Disabled homolog 2-interacting protein (DAB2IP) in Homo sapiens [Q5VWQ8] (entries 1 to 156 of 312)

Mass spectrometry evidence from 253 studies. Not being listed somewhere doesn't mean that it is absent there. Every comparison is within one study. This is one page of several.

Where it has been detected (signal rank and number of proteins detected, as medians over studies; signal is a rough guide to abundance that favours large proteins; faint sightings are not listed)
• prefrontal cortex: #1400 of 8500 (1 study)
• colorectal cancer organoid cells: #880 of 3000 (1 study)
• skin tumor: #1400 of 6500 (1 study)
• iPSC-derived midbrain progenitor cells: #1600 of 6700 (1 study)
• brain organoids (Homo sapiens with Oropouche virus): #1600 of 5200 (1 study)
• LS180 cells: #2600 of 11000 (1 study)
• embryoid bodies: #2100 of 7200 (1 study)
• white matter: #2100 of 6900 (1 study)
• fibroblasts (Homo sapiens with Murine respirovirus): #2200 of 7300 (1 study)
• valve interstitial cells: #2300 of 7600 (1 study)
• temporal lobe: #1600 of 3800 (1 study)
• iPSC-derived neural cells: #2400 of 8300 (1 study)
• osteoblasts: #2200 of 7100 (1 study)
• brain: #1800 of 4700 (3 studies, 1700 to 3400)
• keratinocytes: #1700 of 4000 (2 studies, 760 to 2700)
• iPSC-derived cortical neurons: #1900 of 4600 (1 study)
• middle temporal gyrus: #1600 of 3200 (1 study)
• D283 Med cells: #2700 of 9600 (1 study)
• mesangial cells: #2400 of 6800 (1 study)
• medulloblastoma: #2600 of 8200 (1 study)
• occipital cortex: #1800 of 3800 (1 study)
• induced neurons: #2500 of 7600 (3 studies, 1900 to 4500)
• medulloblastoma tumor: #2600 of 8300 (1 study)
• glioblastoma: #2600 of 8300 (2 studies, 1000 to 4200)
• HFFF2 cells: #2400 of 6700 (1 study)
• colorectal adenoma: #2400 of 6300 (2 studies, 1300 to 3400)
• kidney tubular epithelial cells: #2900 of 9200 (1 study)
• kidney tubules: #2100 of 5000 (1 study)
• entorhinal cortex: #2100 of 4800 (1 study)
• cerebellum: #1900 of 3800 (2 studies, 1600 to 2200)
• sensorimotor cortex: #1800 of 3200 (1 study)
• substantia nigra: #2300 of 5000 (2 studies, 2000 to 2500)
• foreskin fibroblasts: #2700 of 7200 (1 study)
• iPSC-derived dopaminergic neurons: #3000 of 8800 (1 study)
• kidney: #2400 of 5400 (2 studies, 2300 to 2500)
• colon goblet cells: #2700 of 6800 (1 study)
• brain microvascular endothelial cells: #2400 of 5300 (1 study)
• cortical organoids: #2300 of 4700 (2 studies, 2300 to 2400)
• BT-549 cells: #2900 of 7200 (2 studies, 1800 to 3900)
• T47D cells: #2700 of 6400 (2 studies, 1600 to 3900)
• Mast97 cells: #3200 of 8700 (1 study)
• transplanted colon organoids: #2400 of 4700 (1 study)
• breast tumor: #2400 of 4600 (1 study)
• HaCaT cells: #3000 of 7100 (4 studies, 2700 to 4200)
• HFFF2 cells (Homo sapiens with Human betaherpesvirus 5): #3000 of 6800 (1 study)
• MAST109 cells: #3400 of 8700 (1 study)
• KCNR cells: #3400 of 8700 (1 study)
• synovial membrane: #3000 of 7000 (1 study)
• gingival fibroblasts (Homo sapiens with Human alphaherpesvirus 1): #2600 of 5200 (1 study)
• MEL202 R625G-DEG cells: #3300 of 7900 (1 study)
• HFFF-TERT fibroblasts: #3000 of 6900 (2 studies, 2200 to 3900)
• temporal cortex: #2600 of 4800 (2 studies, 2400 to 2700)
• colon organoids: #3200 of 7500 (1 study)
• iPSC-derived neuronal cells: #3200 of 7600 (1 study)
• GP2d cells: #2900 of 6200 (1 study)
• kidney tubulointerstitium: #3100 of 6800 (1 study)
• RKO cells: #3200 of 7200 (2 studies, 1700 to 4700)
• iPSC-derived retinal pigment epithelium: #3300 of 7600 (1 study)
• Calu-3 cells (Homo sapiens with Severe acute respiratory syndrome coronavirus 2): #3300 of 7500 (2 studies, 2100 to 4400)
• thoracic aorta: #3100 of 6800 (1 study)
• urothelial cells: #3300 of 7500 (1 study)
• midbrain organoids: #3000 of 6300 (1 study)
• HFFF-TERT fibroblasts (Homo sapiens with Vaccinia virus): #3200 of 6900 (2 studies, 2400 to 4000)
• urothelial cells (Homo sapiens with BK polyomavirus): #3300 of 7500 (1 study)
• cerebral organoids: #3300 of 7500 (3 studies, 3000 to 5100)
• VL-17A cells: #3000 of 6100 (1 study)
• lentoid bodies: #3700 of 8700 (1 study)
• iPSC-derived astrocytes (Homo sapiens with JC polyomavirus): #3400 of 7600 (1 study)
• cultured breast cell line: #3300 of 6900 (1 study)
• Hs 578T cells: #3000 of 5600 (2 studies, 2400 to 3500)
• Huh7 cells: #4000 of 10000 (2 studies, 2200 to 5800)
• cerebral cortex: #3000 of 5500 (2 studies, 2500 to 3400)
• MRC-5 cells: #3100 of 5900 (1 study)
• hESC-derived organoids: #3400 of 7200 (1 study)
• KGN cells: #2700 of 4600 (2 studies, 2600 to 2800)
• embryonic stem cells: #3800 of 9000 (3 studies, 3600 to 4800)
• hippocampus: #2600 of 4100 (2 studies, 2300 to 2900)
• HepG2 cells: #3600 of 7700 (13 studies, middle half 2700 to 4300)
• heart left ventricle: #3400 of 6800 (2 studies, 3200 to 3700)
• hTERT RPE-1 cells: #3700 of 7800 (2 studies, 3500 to 3800)
• MRC-5 cells (Homo sapiens with Simian adenovirus Y25 with Severe acute respiratory syndrome coronavirus 2): #3200 of 5900 (1 study)
• pancreatic islets: #2900 of 4700 (1 study)
• lung: #4200 of 9800 (2 studies, 2400 to 5900)
• intestinal epithelial cell monolayers: #3100 of 5500 (1 study)
• HFFF-TERT fibroblasts (Homo sapiens with Human betaherpesvirus 5): #3500 of 7000 (2 studies, 2100 to 4900)
• iPSC-derived neurons: #3700 of 7500 (4 studies, 2300 to 3700)
• HaCaT cells (Homo sapiens with Human alphaherpesvirus 1): #3200 of 5800 (1 study)
• granulosa cells: #3100 of 5200 (2 studies, 2600 to 3600)
• luminal progenitor cells: #3300 of 5800 (1 study)
• OKF6/TERT1 cells: #2800 of 4100 (1 study)
• kidney cortex: #3400 of 6200 (1 study)
• HEK293T cells: #3900 of 7800 (5 studies, 3500 to 7000)
• fibroblasts (Homo sapiens with human cytomegalovirus): #3600 of 6600 (1 study)
• MDA-MB-468 cells: #4200 of 8800 (2 studies, 4000 to 4300)
• lymphoma cell lines: #4300 of 9100 (1 study)
• 1321N1 cells: #4700 of 11000 (1 study)
• placenta barrier model: #3800 of 7000 (1 study)
• dermal fibroblasts: #3700 of 6700 (2 studies, 3000 to 4400)
• MIA PaCa-2 cells: #3700 of 6500 (4 studies, 3300 to 6000)
• bronchial epithelial cells (Homo sapiens with Severe acute respiratory syndrome coronavirus 2): #3400 of 5400 (1 study)
• skin fibroblasts: #3700 of 6500 (2 studies, 2700 to 4700)
• SUM159PT cells: #3900 of 7200 (1 study)
• mesenchymal stem cells: #3600 of 6300 (1 study)
• left ventricle: #3800 of 6700 (2 studies, 3000 to 4500)
• bronchial epithelial cells (Homo sapiens with Severe acute respiratory syndrome-related coronavirus): #3400 of 5400 (1 study)
• SK-MEL-28 cells: #4800 of 11000 (1 study)
• CA1 region of hippocampus: #3400 of 5300 (1 study)
• MDA-MB-231 cells: #3900 of 7000 (9 studies, middle half 2600 to 4500)
• hippocampal graft (Homo sapiens with Mus musculus): #4100 of 7600 (1 study)
• metastatic pancreatic ductal adenocarcinoma tumor: #3900 of 7000 (1 study)
• HFFF-TERT fibroblasts (Homo sapiens with human cytomegalovirus): #3600 of 5800 (1 study)
• neural stem cells: #4300 of 8400 (2 studies, 4200 to 4500)
• cancer cell lines: #4100 of 7300 (1 study)
• bronchial epithelial cells: #3500 of 5500 (1 study)
• LM2 cells: #4100 of 7100 (1 study)
• SH-SY5Y cells: #4600 of 9000 (6 studies, 3800 to 5300)
• synovial fibroblasts: #3800 of 6000 (1 study)
• germinal vesicle oocytes: #3800 of 6000 (1 study)
• bone marrow mesenchymal stem cells: #4100 of 7100 (1 study)
• HEK293 cells: #4600 of 8500 (4 studies, 2600 to 6200)
• OCI-Ly1 cells: #4400 of 7900 (1 study)
• induced pluripotent stem cells: #4400 of 7800 (9 studies, middle half 3300 to 5200)
• LS1034 cells: #4400 of 7900 (1 study)
• WM239A cells: #4200 of 7100 (1 study)
• enteroids: #4000 of 6300 (1 study)
• melanoma cells: #4400 of 7400 (1 study)
• pancreatic stroma: #3700 of 5300 (1 study)
• SCaBER cells: #3800 of 5400 (1 study)
• tumor: #4100 of 6200 (1 study)
• osteosarcoma cells: #4300 of 7100 (1 study)
• bone marrow mesenchymal stromal cells: #3900 of 5800 (1 study)
• GSC456 glioblastoma stem cells: #4300 of 7000 (1 study)
• ARPE-19 cells: #4700 of 8300 (1 study)
• SW620 cells: #4600 of 7900 (1 study)
• 1BR3-hTERT cells: #4500 of 7400 (1 study)
• neurons: #4000 of 5800 (1 study)
• TIG-3 cells: #4300 of 6700 (1 study)
• pancreatic tumor: #4800 of 8200 (2 studies, 4500 to 5100)
• MCF7 and T47D cells: #4600 of 7400 (1 study)
• giant cell tumor of bone cells: #4500 of 7000 (1 study)
• HT-29 cells: #5100 of 9100 (3 studies, 1100 to 5500)
• SK-N-BE(2) cells: #4600 of 7600 (1 study)
• renal proximal tubular epithelial cells: #4600 of 7500 (1 study)
• trophectoderm-like cells: #5000 of 8600 (1 study)
• HT-1080 cells: #5000 of 8500 (2 studies, 4600 to 5300)
• patient-derived tumoroids: #4400 of 6600 (1 study)
• iPSC-derived cardiomyocytes: #5700 of 11000 (1 study)
• iPSC-derived cardiac cells: #4500 of 6800 (1 study)
• renal proximal tubular epithelial cells (Homo sapiens with BK polyomavirus): #4800 of 7500 (1 study)
• HAP1 cells: #4700 of 7200 (7 studies, 1900 to 5200)
• skin organoid epidermis: #4700 of 7100 (1 study)
• BT-20 cells: #5100 of 8100 (1 study)
• IMR-90 cells: #4900 of 7500 (1 study)
• MCF10A cells: #4900 of 7400 (3 studies, 4300 to 5000)
• SW480 cells: #5100 of 7900 (1 study)
• pancreatic neuroendocrine neoplasm: #4900 of 7000 (1 study)